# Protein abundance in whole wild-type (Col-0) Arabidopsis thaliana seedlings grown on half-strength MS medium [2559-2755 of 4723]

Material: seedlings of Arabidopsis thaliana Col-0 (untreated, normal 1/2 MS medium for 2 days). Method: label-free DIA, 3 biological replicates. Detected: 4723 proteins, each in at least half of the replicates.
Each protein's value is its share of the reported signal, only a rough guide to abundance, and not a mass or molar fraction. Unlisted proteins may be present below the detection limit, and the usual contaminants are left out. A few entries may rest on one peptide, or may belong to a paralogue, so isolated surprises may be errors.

rank	gene_name	protein_name	abundance (ppm)
2559	At4g36390	CDK5RAP1-like protein	12
2560	At4g24350	Phosphorylase superfamily protein	12
2561	At2g40600	Appr-1-p processing enzyme family protein	12
2562	AT5G63620.1		12
2563	At5g04710	aspartyl aminopeptidase	12
2564	RPI2	Probable ribose-5-phosphate isomerase 2	12
2565	SKP1A	SKP1-like protein 1A	12
2566	AT1G65540.1		12
2567	NUP50A	Nuclear pore complex protein NUP50A	12
2568	AT3G52660.1		12
2569	PMD1	Peroxisomal and mitochondrial division factor 1	12
2570	At4g36195	Prolyl carboxypeptidase like protein	12
2571	At2g47640	Small nuclear ribonucleoprotein Sm D2	11
2572	At1g76810	Translation initiation factor IF-2 like protein	11
2573	GAUT10	Probable galacturonosyltransferase 10	11
2574	At5g01260	Carbohydrate-binding-like fold	11
2575	At1g14310	F14L17.7 protein	11
2576	CYP19-3	Peptidyl-prolyl cis-trans isomerase CYP19-3	11
2577	At3g17900	AT3g17900/MEB5_12	11
2578	At3g07300	Translation initiation factor eIF2B subunit beta	11
2579	MSSP2	Monosaccharide-sensing protein 2	11
2580	At5g07340	Calnexin homolog 2	11
2581	PAL3	Phenylalanine ammonia-lyase 3	11
2582	MSRB1	Peptide methionine sulfoxide reductase B1, chloroplastic	11
2583	SDP6	Glycerol-3-phosphate dehydrogenase SDP6, mitochondrial	11
2584	AT1G54090.1		11
2585	At1g26460	Pentatricopeptide repeat-containing protein At1g26460, mitochondrial	11
2586	PGIP2	Polygalacturonase inhibitor 2	11
2587	RE	Protein RETICULATA, chloroplastic	11
2588	ALPHA-ADR	AP-2 complex subunit alpha-1	11
2589	PRS5	Ribose-phosphate pyrophosphokinase 5, chloroplastic	11
2590	At1g72880	AT1G72880 protein	11
2591	BGLU26	Beta-glucosidase 26, peroxisomal	11
2592	AT4G30720.1		11
2593	MPK15	Mitogen-activated protein kinase 15	11
2594	FTSH9	ATP-dependent zinc metalloprotease FTSH 9, chloroplastic	11
2595	DJ1E	DJ-1 protein homolog E	11
2596	At2g18900	Uncharacterized protein At2g18900	11
2597	At4g31340	Uncharacterized protein At4g31340	11
2598	At1g15810	Small ribosomal subunit protein uS15c	11
2599	At3g01520	Universal stress protein A-like protein	11
2600	At1g78140	Uncharacterized methyltransferase At1g78140, chloroplastic	11
2601	PER50	Peroxidase 50	11
2602	At1g15060	Alpha/beta hydrolase family protein	11
2603	At2g47250	Probable pre-mRNA-splicing factor ATP-dependent RNA helicase DEAH3	11
2604	KNAT4	Homeobox protein knotted-1-like 4	11
2605	IBR3	Probable acyl-CoA dehydrogenase IBR3	11
2606	VHA-c2	V-type proton ATPase subunit c2	11
2607	At4g39150	AT4g39150/T22F8_50	11
2608	ATP1	Probable pterin-4-alpha-carbinolamine dehydratase, chloroplastic	11
2609	EP3	Endochitinase EP3	11
2610	PRP19A	Pre-mRNA-processing factor 19 homolog 1	11
2611	At2g20330	At2g20330/F11A3.12	11
2612	At4g21110	AT4g21110/F7J7_50	11
2613	ZFWD2	Zinc finger CCCH domain-containing protein 63	11
2614	VPS53	Vacuolar protein sorting-associated protein 53 A	11
2615	PAP85	Vicilin-like seed storage protein At3g22640	11
2616	At1g49740	(thale cress) hypothetical protein	11
2617	AT1G67890.1		11
2618	VHA-a3	V-type proton ATPase subunit a3	11
2619	AT4G38810.2		11
2620	OST48	Dolichyl-diphosphooligosaccharide--protein glycosyltransferase 48 kDa subunit	11
2621	SCPL20	Serine carboxypeptidase-like 20	11
2622	At5g16730	WEB family protein At5g16730, chloroplastic	11
2623	FUM2	Fumarate hydratase 2	11
2624	PPC4-2	Probable protein phosphatase 2C 21	11
2625	OEP64	Outer envelope protein 64, chloroplastic	11
2626	CLPX1	CLP protease regulatory subunit CLPX1, mitochondrial	11
2627	At5g58110	AT5g58110/k21l19_90	11
2628	At5g18230	Uncharacterized protein At5g18230	11
2629	At1g59960	NADP-dependent oxidoreductase domain-containing protein	11
2630	CERK1	Chitin elicitor receptor kinase 1	11
2631	At5g02940	Putative ion channel POLLUX-like 1	11
2632	UBP1B	Oligouridylate-binding protein 1B	11
2633	AHP3	Histidine-containing phosphotransfer protein 3	11
2634	At1g70570	Anthranilate phosphoribosyltransferase	11
2635	MCCA	Methylcrotonoyl-CoA carboxylase subunit alpha, mitochondrial	11
2636	At4g10280	(thale cress) hypothetical protein	11
2637	At2g37500	Arginine biosynthesis bifunctional protein ArgJ, chloroplastic	11
2638	RPN1B	26S proteasome non-ATPase regulatory subunit 2 homolog B	11
2639	CRYD	Cryptochrome DASH, chloroplastic/mitochondrial	11
2640	AHA11	ATPase 11, plasma membrane-type	11
2641	At3g06530	Uncharacterized protein At3g06530	11
2642	MIC60	MICOS complex subunit MIC60, mitochondrial	11
2643	SNX1	Sorting nexin 1	11
2644	At4g20840	Berberine bridge enzyme-like 21	11
2645	AXR1	NEDD8-activating enzyme E1 regulatory subunit AXR1	11
2646	PME44	Probable pectinesterase/pectinesterase inhibitor 44	11
2647	AAO1	Indole-3-acetaldehyde oxidase	11
2648	GLX2-4	Probable hydroxyacylglutathione hydrolase 2, chloroplastic	11
2649	CPK21	Calcium-dependent protein kinase 21	11
2650	BGLU16	Beta-glucosidase 16	11
2651	AT5G64670.1		11
2652	SBT1.6	Subtilisin-like protease SBT1.6	11
2653	AGAL1	Alpha-galactosidase 1	11
2654	At4g23500	Pectin lyase-like superfamily protein	11
2655	GLO3	Peroxisomal (S)-2-hydroxyacid oxidase GLO3	11
2656	CXE4	Probable carboxylesterase 4, mitochondrial	11
2657	At5g67630	RuvB-like helicase	11
2658	EMB1187	Probable ethanolamine kinase	11
2659	At5g62840	Phosphoglycerate mutase family protein	11
2660	SSU3	3-isopropylmalate dehydratase small subunit 3	11
2661	VTE1	Tocopherol cyclase, chloroplastic	11
2662	At5g11340	Acyl-CoA N-acyltransferases (NAT) superfamily protein	11
2663	MES9	Methylesterase 9	11
2664	MSI1	Histone-binding protein MSI1	11
2665	At4g28706	PfkB-like carbohydrate kinase family protein	11
2666	MDN1	Midasin	10
2667	SYP22	Syntaxin-22	10
2668	TIC22L	Protein TIC 22-like, chloroplastic	10
2669	CYP21-4	Peptidyl-prolyl cis-trans isomerase CYP21-4	10
2670	At5g53070	Large ribosomal subunit protein bL9c	10
2671	RABA1C	Ras-related protein RABA1c	10
2672	At3g49470	Nascent polypeptide-associated complex subunit alpha-like protein 2	10
2673	MORF1	Multiple organellar RNA editing factor 1, mitochondrial	10
2674	At1g36730	Probable eukaryotic translation initiation factor 5-1	10
2675	EXL3	Protein EXORDIUM-like 3	10
2676	At4g37020	Uncharacterized protein	10
2677	ARASP	Membrane metalloprotease ARASP, chloroplastic	10
2678	At2g41380	(thale cress) hypothetical protein	10
2679	AT5G47860.1		10
2680	At1g61730	Probable transcription factor At1g61730	10
2681	RAE1	Protein RAE1	10
2682	RIBA3	Monofunctional riboflavin biosynthesis protein RIBA 3, chloroplastic	10
2683	At1g32520	Uncharacterized protein At1g32520	10
2684	COG4	Conserved oligomeric Golgi complex subunit 4	10
2685	PDR2	Probable manganese-transporting ATPase PDR2	10
2686	At1g66680	AR401	10
2687	At1g71810	Uncharacterized aarF domain-containing protein kinase At1g71810, chloroplastic	10
2688	At3g47000	Glycosyl hydrolase family protein	10
2689	GPX3	Probable glutathione peroxidase 3, mitochondrial	10
2690	NSP4	Thiohydroximate-O-sulfate sulfur/sulfate-lyase (nitrile-forming) NSP4	10
2691	GSTU24	Glutathione S-transferase U24	10
2692	At1g60995	Membralin-like protein At1g60995	10
2693	AT3G50590.1		10
2694	RPS26C	Small ribosomal subunit protein eS26x	10
2695	KIN5D	Kinesin-like protein KIN-5D	10
2696	RPS10B	Small ribosomal subunit protein eS10y	10
2697	At4g29120	Probable 3-hydroxyisobutyrate dehydrogenase-like 1, mitochondrial	10
2698	AAP19-1	AP-1 complex subunit sigma-1	10
2699	STR10	Rhodanese-like domain-containing protein 10	10
2700	PNG1	Peptide-N(4)-(N-acetyl-beta-glucosaminyl)asparagine amidase	10
2701	RGTB1	Geranylgeranyl transferase type-2 subunit beta 1	10
2702	VAC14	Protein VAC14 homolog	10
2703	UREG	Urease accessory protein G	10
2704	At5g45510	Probable disease resistance protein At5g45510	10
2705	ABCC1	ABC transporter C family member 1	10
2706	At5g39590	(thale cress) hypothetical protein	10
2707	At5g65750	2-oxoglutarate dehydrogenase, E1 component	10
2708	At4g00560	NAD(P)-binding Rossmann-fold superfamily protein	10
2709	AT3G24200.1		10
2710	HAG2	Histone acetyltransferase type B catalytic subunit	10
2711	At1g64710	Alcohol dehydrogenase-like 4	10
2712	AHL11	AT-hook motif nuclear-localized protein 11	10
2713	At5g14790	TOG domain-containing protein	10
2714	At5g34940	Heparanase-like protein 3	10
2715	DRP3A	Dynamin-related protein 3A	10
2716	AGD14	Probable ADP-ribosylation factor GTPase-activating protein AGD14	10
2717	At5g21105	L-ascorbate oxidase	10
2718	SSL8	Protein STRICTOSIDINE SYNTHASE-LIKE 8	10
2719	PES	Pescadillo homolog	10
2720	RHM2	Trifunctional UDP-glucose 4,6-dehydratase/UDP-4-keto-6-deoxy-D-glucose 3,5-epimerase/UDP-4-keto-L-rhamnose-reductase RHM2	10
2721	LIP2	Octanoyltransferase LIP2, mitochondrial	10
2722	CRR41	Protein CHLORORESPIRATORY REDUCTION 41, chloroplastic	10
2723	At2g24280	Alpha/beta-Hydrolases superfamily protein	10
2724	At5g03905	Iron-sulfur assembly protein IscA-like 2, mitochondrial	10
2725	At1g20760	Uncharacterized protein At1g20760	10
2726	LTL1	GDSL esterase/lipase LTL1	10
2727	LPAT2	1-acyl-sn-glycerol-3-phosphate acyltransferase 2	10
2728	SCPL46	Serine carboxypeptidase-like 46	10
2729	At3g13160	Small ribosomal subunit protein mS79 (rPPR3b)	9.9
2730	DRMH1	Dormancy-associated protein homolog 1	9.9
2731	At1g02080	Uncharacterized protein At1g02080	9.9
2732	FKBP53	Peptidyl-prolyl cis-trans isomerase FKBP53	9.9
2733	MitHPPK/DHPS	Folate synthesis bifunctional protein, mitochondrial	9.9
2734	At5g22620	Probable 2-carboxy-D-arabinitol-1-phosphatase	9.9
2735	At5g16810	Protein kinase domain-containing protein	9.9
2736	At4g31490	Coatomer subunit beta-2	9.9
2737	DHAPRD	Glycerol-3-phosphate dehydrogenase [NAD(+)] 1, chloroplastic	9.9
2738	At1g31850	Probable methyltransferase PMT20	9.9
2739	At1g23180	ARM repeat superfamily protein	9.9
2740	At2g37230	Large ribosomal subunit protein mL102 (rPPR5)	9.8
2741	ADT1	Arogenate dehydratase/prephenate dehydratase 1, chloroplastic	9.8
2742	AGD7	ADP-ribosylation factor GTPase-activating protein AGD7	9.8
2743	LKHA4	Leucine aminopeptidase	9.8
2744	At1g18700	DNAJ heat shock N-terminal domain-containing protein	9.8
2745	At1g74640	Alpha/beta-Hydrolases superfamily protein	9.8
2746	GNAT5	GCN5-related N-acetyltransferase 5, chloroplastic	9.8
2747	At4g32285	Probable clathrin assembly protein At4g32285	9.8
2748	UGT73B1	UDP-glycosyltransferase 73B1	9.8
2749	At2g23370	Cyclin delta-3	9.8
2750	ABCI21	ABC transporter I family member 21	9.8
2751	At5g04830	(thale cress) hypothetical protein	9.8
2752	PGL5	Probable 6-phosphogluconolactonase 5	9.8
2753	CYP89A2	Cytochrome P450 89A2	9.8
2754	AT4G17720.1		9.8
2755	At2g22400	Uncharacterized protein At2g22400	9.8